# Rattus norvegicus Fmo4, Dimethylaniline monooxygenase [N-oxide-forming] 4 [Q8K4B7]

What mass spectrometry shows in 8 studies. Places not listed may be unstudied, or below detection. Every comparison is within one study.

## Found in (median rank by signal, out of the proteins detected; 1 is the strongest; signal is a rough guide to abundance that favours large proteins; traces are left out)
- kidney tubules	no. 730 of 5900 (1 study)
- glomerulus	no. 1200 of 6200 (1 study)
- kidney	no. 1000 of 4000 (6 studies, 820 to 1500)
- bone marrow mesenchymal stromal cells	no. 4700 of 7300 (1 study)

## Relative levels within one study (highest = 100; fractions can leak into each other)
- kidney 100, liver 8
- kidney 100

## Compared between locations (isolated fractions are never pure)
- tubules vs glomeruli, after ex vivo perifusion, in Rattus norvegicus: 2.4x higher (n=3)
- lung vs kidney, in Rattus norvegicus: quantified only in kidney (n=4)
- testis vs kidney, in Rattus norvegicus: quantified only in kidney (n=4)